GLYMA_07G130200, Uncharacterized protein in Glycine max

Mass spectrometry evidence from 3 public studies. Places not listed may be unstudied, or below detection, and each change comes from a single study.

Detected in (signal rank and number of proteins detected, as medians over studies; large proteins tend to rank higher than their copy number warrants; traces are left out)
root [rank 1500 of 5500 (1 study)]
alternative protein food [rank 2200 of 4300 (1 study)]
leaf [rank 2900 of 7200 (1 study)]